== Arabidopsis thaliana Dynamin-2B (DRP2B) ==

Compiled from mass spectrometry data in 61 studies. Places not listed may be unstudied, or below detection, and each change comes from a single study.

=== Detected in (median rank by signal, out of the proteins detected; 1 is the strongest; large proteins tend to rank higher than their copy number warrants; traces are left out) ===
- leaf epidermis	no. 360 of 3700 (1 study)
- mature pollen	no. 370 of 3700 (1 study)
- leaf epidermis (Arabidopsis thaliana with Fusarium graminearum)	no. 420 of 3600 (1 study)
- cell suspension culture	no. 660 of 4800 (1 study)
- cultured cells	no. 630 of 3500 (3 studies, 380 to 1500)
- seed	no. 1500 of 7800 (1 study)
- leaf	no. 960 of 2800 (11 studies, middle half 720 to 1400)
- root	no. 1400 of 5700 (6 studies, 1100 to 1700)
- seedling	no. 1200 of 3800 (20 studies, middle half 930 to 1900)
- rosette	no. 1200 of 3100 (4 studies, 760 to 1600)
- whole plant	no. 1700 of 4600 (5 studies, 620 to 3300)
- dry seed	no. 1400 of 2800 (1 study)
- shoot	no. 1800 of 4400 (5 studies, 520 to 2000)
- seedling (Arabidopsis thaliana with Actinacidiphila bryophytorum)	no. 1500 of 2400 (1 study)
- seedling (Arabidopsis thaliana with Actinacidiphila cocklensis)	no. 1500 of 2400 (1 study)

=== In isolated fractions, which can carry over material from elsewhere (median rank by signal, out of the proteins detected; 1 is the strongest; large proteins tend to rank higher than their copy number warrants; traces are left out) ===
- leaf, cell wall	no. 35 of 2300 (1 study)
- root, plasma membrane	no. 140 of 4800 (1 study)
- seed, polysomes	no. 250 of 5300 (1 study)
- seed, monosomes	no. 380 of 6300 (1 study)
- inflorescence, nuclei-enriched extract	no. 290 of 3200 (1 study)
- leaf nuclei, nuclear extract	no. 200 of 1600 (1 study)
- leaf, membranes	no. 350 of 2600 (1 study)
- chloroplasts	no. 1100 of 3700 (1 study)

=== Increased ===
- 72 h white light vs 0 h (etiolated), in whole seedlings of Arabidopsis thaliana Col-0 grown 3 days in the dark: 1.8× (n=3)

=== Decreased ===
- cold (5 °C, 7 days) at low light vs 20 °C at standard light, both with dexamethasone, in leaves of hydroponically grown Arabidopsis thaliana plants carrying dexamethasone-inducible Agrobacterium ipt (DEX:IPT): 2.2×
- cold (5 °C, 7 days) in the dark vs 20 °C at standard light, both with dexamethasone, in leaves of hydroponically grown Arabidopsis thaliana plants carrying dexamethasone-inducible Agrobacterium ipt (DEX:IPT): 2.3×
- carbon starvation vs control with carbon, in Arabidopsis thaliana Col-0 plants: 1.8× (n=4)
- nitrogen starvation vs control with nitrogen, in Arabidopsis thaliana Col-0 plants: 1.7× (n=4)
- carbon starvation vs control with carbon, in atg5 knockout, in Arabidopsis thaliana plants: 1.8× (n=4)
- nitrogen starvation vs control with nitrogen, in atg5 knockout, in Arabidopsis thaliana plants: 2× (n=4); this study has 3 more such comparisons

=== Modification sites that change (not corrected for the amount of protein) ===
- S533 phosphorylation (Q9LQ55): phosphate vs phosphate-starved, in Arabidopsis thaliana suspension cell cultures: 3× higher (n=4)
- S843 phosphorylation (Q9LQ55): phosphite vs phosphate-starved, in Arabidopsis thaliana suspension cell cultures: 4.3× higher (n=3)
- S843 phosphorylation (Q9LQ55): phosphate vs phosphite, in Arabidopsis thaliana suspension cell cultures: 7.1× lower (n=3)